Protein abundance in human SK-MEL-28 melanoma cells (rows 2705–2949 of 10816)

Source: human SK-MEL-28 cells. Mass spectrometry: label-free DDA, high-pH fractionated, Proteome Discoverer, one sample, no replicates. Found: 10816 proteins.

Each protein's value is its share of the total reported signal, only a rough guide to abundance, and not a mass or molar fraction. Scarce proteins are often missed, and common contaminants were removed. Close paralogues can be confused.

Replication protein A 14 kDa subunit (RPA3): 54 ppm; Ras-related protein Rab-38 (RAB38): 54 ppm; Exosome complex component RRP41 (EXOSC4): 54 ppm; Lysosomal thioesterase PPT2 (PPT2): 54 ppm; Peroxisomal 2,4-dienoyl-CoA reductase [(3E)-enoyl-CoA-producing] (DECR2): 54 ppm; WD repeat-containing protein 26 (WDR26): 54 ppm; Zinc finger protein 787 (ZNF787): 54 ppm; Bifunctional arginine demethylase and lysyl-hydroxylase JMJD6 (JMJD6): 54 ppm; Dystroglycan 1 (DAG1): 54 ppm; Vacuolar protein sorting-associated protein 11 homolog (VPS11): 54 ppm; Malonyl-CoA-acyl carrier protein transacylase, mitochondrial (MCAT): 54 ppm; Desmoglein-2 (DSG2): 53 ppm; Cell division cycle protein 16 homolog (CDC16): 53 ppm; NADH dehydrogenase [ubiquinone] 1 beta subcomplex subunit 7 (NDUFB7): 53 ppm; Jupiter microtubule associated homolog 2 (JPT2): 53 ppm; Amidophosphoribosyltransferase (PPAT): 53 ppm.
VPS35 endosomal protein-sorting factor-like (VPS35L): 53 ppm; BAR/IMD domain-containing adapter protein 2 (BAIAP2): 53 ppm; MAP7 domain-containing protein 3 (MAP7D3): 53 ppm; Autophagy protein 5 (ATG5): 53 ppm; Protein LTV1 homolog (LTV1): 53 ppm; Importin subunit alpha-4 (KPNA3): 53 ppm; Large ribosomal subunit protein eL42 (RPL36A): 53 ppm; Progranulin (GRN): 53 ppm; U2 small nuclear ribonucleoprotein B'' (SNRPB2): 53 ppm; Protein 4.1 (EPB41): 53 ppm; Dual specificity mitogen-activated protein kinase kinase 1 (MAP2K1): 53 ppm; RING-type E3 ubiquitin-protein ligase PPIL2 (PPIL2): 53 ppm; Triple functional domain protein (TRIO): 53 ppm; Mitochondrial carrier homolog 1 (MTCH1): 53 ppm; Fibronectin type-III domain-containing protein 3A (FNDC3A): 53 ppm; Transcriptional coactivator YAP1 (YAP1): 53 ppm.
Kinetochore protein NDC80 homolog (NDC80): 53 ppm; WD repeat-containing protein 18 (WDR18): 53 ppm; 2-oxoisovalerate dehydrogenase subunit alpha, mitochondrial (BCKDHA): 53 ppm; Transcriptional regulator QRICH1 (QRICH1): 53 ppm; Integrator complex subunit 3 (INTS3): 53 ppm; Peptidyl-prolyl cis-trans isomerase-like 4 (PPIL4): 53 ppm; 2'-5'-oligoadenylate synthase 3 (OAS3): 53 ppm; DNA-directed RNA polymerase III subunit RPC1 (POLR3A): 53 ppm; Phosphatidylinositol 3-kinase catalytic subunit type 3 (PIK3C3): 53 ppm; KIF-binding protein (KIFBP): 53 ppm; Protein tweety homolog 2 (TTYH2): 53 ppm; Lymphokine-activated killer T-cell-originated protein kinase (PBK): 53 ppm; RAB11-binding protein RELCH (RELCH): 53 ppm; Golgi SNAP receptor complex member 2 (GOSR2): 53 ppm; Protein O-mannosyl-transferase TMTC3 (TMTC3): 53 ppm; Vacuolar protein sorting-associated protein 33A (VPS33A): 53 ppm.
Eukaryotic translation initiation factor 1A, X-chromosomal (EIF1AX): 53 ppm; Tubulin polymerization-promoting protein (TPPP): 53 ppm; ADP-ribosylation factor-like protein 6-interacting protein 4 (ARL6IP4): 53 ppm; Glycerol kinase (GK): 53 ppm; Extracellular matrix protein 1 (ECM1): 52 ppm; Crooked neck-like protein 1 (CRNKL1): 52 ppm; Heat shock 70 kDa protein 4L (HSPA4L): 52 ppm; ATP synthase F(0) complex subunit 8 (MT-ATP8): 52 ppm; Exosome complex component MTR3 (EXOSC6): 52 ppm; Pre-mRNA-processing factor 17 (CDC40): 52 ppm; Ribose-phosphate pyrophosphokinase 2 (PRPS2): 52 ppm; Signal peptidase complex subunit 1 (SPCS1): 52 ppm; Mitochondrial import inner membrane translocase subunit TIM14 (DNAJC19): 52 ppm; tRNA (34-2'-O)-methyltransferase regulator WDR6 (WDR6): 52 ppm; GPI-anchor transamidase component PIGT (PIGT): 52 ppm; Rab-like protein 6 (RABL6): 52 ppm.
Prefoldin subunit 6 (PFDN6): 52 ppm; Proton-coupled zinc antiporter SLC30A1 (SLC30A1): 52 ppm; Protein Hook homolog 1 (HOOK1): 52 ppm; U3 small nucleolar RNA-associated protein 4 homolog (UTP4): 52 ppm; FAST kinase domain-containing protein 1, mitochondrial (FASTKD1): 52 ppm; Surfeit locus protein 6 (SURF6): 52 ppm; Adapter SH3BGRL (SH3BGRL): 52 ppm; F-box only protein 2 (FBXO2): 52 ppm; [Pyruvate dehydrogenase [acetyl-transferring]]-phosphatase 1, mitochondrial (PDP1): 52 ppm; Probable ATP-dependent RNA helicase DDX52 (DDX52): 52 ppm; Monocarboxylate transporter 7 (SLC16A6): 52 ppm; Transcription factor 20 (TCF20): 52 ppm; Glycosylated lysosomal membrane protein (GLMP): 52 ppm; Small ribosomal subunit protein uS14m (MRPS14): 52 ppm; Ribulose-phosphate 3-epimerase (RPE): 52 ppm; Protein kinase C iota type (PRKCI): 52 ppm.
Ras GTPase-activating protein 1 (RASA1): 52 ppm; Protein phosphatase inhibitor 2 (PPP1R2): 52 ppm; Serine/threonine-protein kinase 24 (STK24): 51 ppm; Serine/threonine-protein kinase VRK1 (VRK1): 51 ppm; Thioredoxin reductase 2, mitochondrial (TXNRD2): 51 ppm; Aminoacylase-1 (ACY1): 51 ppm; DNA-directed RNA polymerase I subunit RPA34 (POLR1G): 51 ppm; Ubiquitin carboxyl-terminal hydrolase 3 (USP3): 51 ppm; Condensin-2 complex subunit D3 (NCAPD3): 51 ppm; Unconventional prefoldin RPB5 interactor 1 (URI1): 51 ppm; Holocytochrome c-type synthase (HCCS): 51 ppm; Egl nine homolog 1 (EGLN1): 51 ppm; PAX3- and PAX7-binding protein 1 (PAXBP1): 51 ppm; Inositol-tetrakisphosphate 1-kinase (ITPK1): 51 ppm; DNA replication complex GINS protein SLD5 (GINS4): 51 ppm; Microsomal glutathione S-transferase 1 (MGST1): 51 ppm.
Zinc finger protein 217 (ZNF217): 51 ppm; Heterogeneous nuclear ribonucleoprotein H2 (HNRNPH2): 51 ppm; Cyclin-dependent kinase 12 (CDK12): 51 ppm; Cell cycle control protein 50A (TMEM30A): 51 ppm; Conserved oligomeric Golgi complex subunit 2 (COG2): 51 ppm; GMP reductase 1 (GMPR): 51 ppm; Peptidyl-prolyl cis-trans isomerase G (PPIG): 51 ppm; Glutathione S-transferase Mu 2 (GSTM2): 51 ppm; Myomegalin (PDE4DIP): 51 ppm; Vacuolar protein sorting-associated protein 26B (VPS26B): 51 ppm; RING finger protein 214 (RNF214): 51 ppm; Serine/threonine-protein phosphatase 6 regulatory ankyrin repeat subunit A (ANKRD28): 51 ppm; DNA polymerase alpha catalytic subunit (POLA1): 51 ppm; Chromodomain-helicase-DNA-binding protein 8 (CHD8): 51 ppm; Zinc finger protein 646 (ZNF646): 51 ppm; WAS/WASL-interacting protein family member 1 (WIPF1): 51 ppm.
DENN domain-containing protein 4C (DENND4C): 51 ppm; Myotubularin-related protein 12 (MTMR12): 51 ppm; Short/branched chain specific acyl-CoA dehydrogenase, mitochondrial (ACADSB): 51 ppm; AT-rich interactive domain-containing protein 1B (ARID1B): 51 ppm; Protein arginine methyltransferase NDUFAF7, mitochondrial (NDUFAF7): 51 ppm; Ubiquitin-like modifier-activating enzyme ATG7 (ATG7): 51 ppm; HAUS augmin-like complex subunit 6 (HAUS6): 51 ppm; Ribosomal oxygenase 1 (RIOX1): 51 ppm; Transcriptional regulator ATRX (ATRX): 51 ppm; Exosome complex component RRP42 (EXOSC7): 51 ppm; Protein numb homolog (NUMB): 51 ppm; Estradiol 17-beta-dehydrogenase 11 (HSD17B11): 51 ppm; UBX domain-containing protein 7 (UBXN7): 51 ppm; Nuclear autoantigen Sp-100 (SP100): 51 ppm; Sorting nexin-30 (SNX30): 51 ppm; Inner nuclear membrane protein Man1 (LEMD3): 51 ppm.
Cofilin-2 (CFL2): 51 ppm; Vacuolar protein sorting-associated protein 28 homolog (VPS28): 50 ppm; Nuclear pore complex protein Nup85 (NUP85): 50 ppm; Phosphatidylinositol 5-phosphate 4-kinase type-2 gamma (PIP4K2C): 50 ppm; Protein PRRC2B (PRRC2B): 50 ppm; Rho-related GTP-binding protein RhoB (RHOB): 50 ppm; Mitochondrial import inner membrane translocase subunit Tim13 (TIMM13): 50 ppm; Kinesin light chain 2 (KLC2): 50 ppm; RNA polymerase II subunit A C-terminal domain phosphatase (CTDP1): 50 ppm; Carboxypeptidase Q (CPQ): 50 ppm; EGF domain-specific O-linked N-acetylglucosamine transferase (EOGT): 50 ppm; Histone deacetylase complex subunit SAP130 (SAP130): 50 ppm; Thymosin beta-4 (TMSB4X): 50 ppm; Rab11 family-interacting protein 5 (RAB11FIP5): 50 ppm; 5-hydroxymethyl-dUMP N-hydrolase (DNPH1): 50 ppm; Zinc finger CCCH domain-containing protein 7B (ZC3H7B): 50 ppm.
Zinc finger and BTB domain-containing protein 21 (ZBTB21): 50 ppm; Transcriptional repressor p66-beta (GATAD2B): 50 ppm; E3 ubiquitin-protein ligase ARIH2 (ARIH2): 50 ppm; CXXC motif containing zinc binding protein (CZIB): 50 ppm; DNA polymerase subunit gamma-1 (POLG): 50 ppm; Set1/Ash2 histone methyltransferase complex subunit ASH2 (ASH2L): 50 ppm; Large ribosomal subunit protein mL44 (MRPL44): 50 ppm; FAST kinase domain-containing protein 2, mitochondrial (FASTKD2): 50 ppm; Ribosomal biogenesis protein LAS1L (LAS1L): 50 ppm; Spermatogenesis-associated serine-rich protein 2 (SPATS2): 50 ppm; Cytoplasmic protein NCK2 (NCK2): 50 ppm; PHD finger protein 14 (PHF14): 50 ppm; Phosphatidylinositol 3,4,5-trisphosphate 5-phosphatase 2 (INPPL1): 50 ppm; Serine/threonine-protein kinase TAO3 (TAOK3): 50 ppm; Fibulin-1 (FBLN1): 49 ppm; Negative elongation factor B (NELFB): 49 ppm.
RalBP1-associated Eps domain-containing protein 1 (REPS1): 49 ppm; Serine/threonine-protein phosphatase 2A catalytic subunit alpha isoform (PPP2CA): 49 ppm; Pre-mRNA-splicing factor CWC22 homolog (CWC22): 49 ppm; Apoptosis-stimulating of p53 protein 2 (TP53BP2): 49 ppm; DNA-directed RNA polymerase III subunit RPC3 (POLR3C): 49 ppm; RNA demethylase ALKBH5 (ALKBH5): 49 ppm; E1A-binding protein p400 (EP400): 49 ppm; Endoplasmic reticulum metallopeptidase 1 (ERMP1): 49 ppm; Acetyl-coenzyme A transporter 1 (SLC33A1): 49 ppm; 5'-deoxynucleotidase HDDC2 (HDDC2): 49 ppm; Serine/threonine-protein phosphatase 4 catalytic subunit (PPP4C): 49 ppm; MICOS complex subunit MIC27 (APOOL): 49 ppm; Cancer-related nucleoside-triphosphatase (NTPCR): 49 ppm; CWF19-like protein 1 (CWF19L1): 49 ppm; U6 snRNA-associated Sm-like protein LSm2 (LSM2): 49 ppm; E3 ubiquitin-protein ligase TRIM65 (TRIM65): 49 ppm.
DNA-binding protein REPIN1 (REPIN1): 49 ppm; Ras-related protein Rap-2b (RAP2B): 49 ppm; Coronin-7 (CORO7): 49 ppm; Muscleblind-like protein 1 (MBNL1): 49 ppm; Ubiquitin-conjugating enzyme E2 G2 (UBE2G2): 49 ppm; Protocadherin Fat 1 (FAT1): 49 ppm; V-type proton ATPase subunit F (ATP6V1F): 49 ppm; Beclin 1-associated autophagy-related key regulator (ATG14): 49 ppm; CUGBP Elav-like family member 1 (CELF1): 49 ppm; Serpin B8 (SERPINB8): 49 ppm; Cytochrome P450 20A1 (CYP20A1): 49 ppm; Lys-63-specific deubiquitinase BRCC36 (BRCC3): 49 ppm; THO complex subunit 7 (THOC7): 49 ppm; CDK5 regulatory subunit-associated protein 2 (CDK5RAP2): 49 ppm; Protein argonaute-2 (AGO2): 49 ppm; RNA N(6)-adenosine-methyltransferase METTL16 (METTL16): 49 ppm.
Ubiquitin-like protein 5 (UBL5): 49 ppm; GA-binding protein alpha chain (GABPA): 49 ppm; Protein regulator of cytokinesis 1 (PRC1): 49 ppm; ATP-dependent RNA helicase DHX33 (DHX33): 49 ppm; Cytosolic phospholipase A2 (PLA2G4A): 49 ppm; Calmin (CLMN): 48 ppm; Ribosome biogenesis protein NSA2 homolog (NSA2): 48 ppm; Dihydropyrimidinase-related protein 3 (DPYSL3): 48 ppm; Large ribosomal subunit protein mL40 (MRPL40): 48 ppm; Multiple PDZ domain protein (MPDZ): 48 ppm; Iron-sulfur cluster assembly 2 homolog, mitochondrial (ISCA2): 48 ppm; Chitobiosyldiphosphodolichol beta-mannosyltransferase (ALG1): 48 ppm; COP9 signalosome complex subunit 7b (COPS7B): 48 ppm; Exosome complex component RRP40 (EXOSC3): 48 ppm; LIM domain kinase 1 (LIMK1): 48 ppm; Phosphatidate cytidylyltransferase 2 (CDS2): 48 ppm.
Condensin-2 complex subunit G2 (NCAPG2): 48 ppm; tRNA (adenine(58)-N(1))-methyltransferase catalytic subunit TRMT61A (TRMT61A): 48 ppm; Ras-related protein Ral-A (RALA): 48 ppm; Rho GTPase-activating protein 18 (ARHGAP18): 48 ppm; Mitochondrial dicarboxylate carrier (SLC25A10): 48 ppm; Ubiquitin carboxyl-terminal hydrolase 11 (USP11): 48 ppm; Tyrosine-protein phosphatase non-receptor type 12 (PTPN12): 48 ppm; Alpha-ketoglutarate-dependent dioxygenase FTO (FTO): 48 ppm; Vacuolar protein-sorting-associated protein 25 (VPS25): 48 ppm; Probable E3 ubiquitin-protein ligase HERC4 (HERC4): 48 ppm; Ribonucleoprotein PTB-binding 1 (RAVER1): 48 ppm; Nucleoside diphosphate kinase homolog 7 (NME7): 48 ppm; [Pyruvate dehydrogenase (acetyl-transferring)] kinase isozyme 3, mitochondrial (PDK3): 48 ppm; Exocyst complex component 8 (EXOC8): 48 ppm; Transcriptional repressor protein YY1 (YY1): 47 ppm; Leucine zipper transcription factor-like protein 1 (LZTFL1): 47 ppm.
Alanyl-tRNA editing protein Aarsd1 (AARSD1): 47 ppm; Tuberin (TSC2): 47 ppm; Inner centromere protein (INCENP): 47 ppm; Paired amphipathic helix protein Sin3b (SIN3B): 47 ppm; PTB domain-containing engulfment adapter protein 1 (GULP1): 47 ppm; Serine/threonine-protein phosphatase 2A 56 kDa regulatory subunit epsilon isoform (PPP2R5E): 47 ppm; NADH dehydrogenase [ubiquinone] 1 alpha subcomplex subunit 8 (NDUFA8): 47 ppm; Metal cation symporter ZIP14 (SLC39A14): 47 ppm; Protein phosphatase 1 regulatory subunit 21 (PPP1R21): 47 ppm; Nuclear receptor corepressor 1 (NCOR1): 47 ppm; DnaJ homolog subfamily B member 12 (DNAJB12): 47 ppm; Microphthalmia-associated transcription factor (MITF): 47 ppm; Cleavage and polyadenylation specificity factor subunit 4 (CPSF4): 47 ppm; Large ribosomal subunit protein mL64 (GADD45GIP1): 47 ppm; WD repeat-containing protein 62 (WDR62): 47 ppm; Glutaryl-CoA dehydrogenase, mitochondrial (GCDH): 47 ppm.
Calcium-binding protein 39 (CAB39): 47 ppm; Adaptin ear-binding coat-associated protein 2 (NECAP2): 47 ppm; Deoxyribonuclease-2-alpha (DNASE2): 47 ppm; Ragulator complex protein LAMTOR3 (LAMTOR3): 47 ppm; THO complex subunit 3 (THOC3): 47 ppm.